**Hace1 – E3 ubiquitin-protein ligase HACE1 in Rattus norvegicus**

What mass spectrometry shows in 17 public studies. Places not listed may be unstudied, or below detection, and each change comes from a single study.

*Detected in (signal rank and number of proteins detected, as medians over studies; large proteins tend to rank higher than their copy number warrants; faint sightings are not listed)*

frontal cortex [#1300 of 5800 (2 studies, 900 to 1700)]
INS-1E cells [#3200 of 10000 (1 study)]
lateral septum [#2500 of 3800 (1 study)]
cerebral cortex [#2500 of 3900 (1 study)]
medial amygdala [#2700 of 4500 (1 study)]
hippocampus [#3100 of 5200 (6 studies, 1800 to 3900)]
brain [#3400 of 6100 (2 studies, 2500 to 4300)]
spinal cord [#3700 of 6000 (2 studies, 2500 to 4900)]

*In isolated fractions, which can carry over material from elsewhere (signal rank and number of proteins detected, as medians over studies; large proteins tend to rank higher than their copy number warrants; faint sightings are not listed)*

INS-1E cells, cytoplasm [#1700 of 6800 (1 study)]

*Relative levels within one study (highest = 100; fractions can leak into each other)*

fractions of INS-1E cells: cytoplasm 100, whole 38, nucleus 6, membranes 5

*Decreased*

7-day myotubes vs undifferentiated myoblasts [membrane-enriched fraction of rat L6 myoblast cell line differentiated into myotubes]: 1.4× (n=3)

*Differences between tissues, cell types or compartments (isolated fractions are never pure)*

cytoplasm vs total lysate [Rattus norvegicus INS-1E cells]: 2× higher (n=3)
membrane fraction vs total lysate [Rattus norvegicus INS-1E cells]: 8.5× lower (n=3)
nucleus vs total lysate [Rattus norvegicus INS-1E cells]: 6.6× lower (n=3)